Probable prefoldin subunit 5 (bob1) in Schizosaccharomyces pombe

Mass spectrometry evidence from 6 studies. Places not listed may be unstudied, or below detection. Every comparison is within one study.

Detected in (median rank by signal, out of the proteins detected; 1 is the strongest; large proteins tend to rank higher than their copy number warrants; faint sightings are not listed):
* cultured cells	rank 1100 of 2400 (4 studies, 800 to 1600)

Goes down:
* Schizosaccharomyces pombe whole-cell lysates | phosphate-free medium for 24 h vs before starvation | 1.4x
* culture medium of Schizosaccharomyces pombe cells grown in defined synthetic medium for 12 h | phosphate starvation for 12 h vs phosphate-replete medium | 2x (n=3)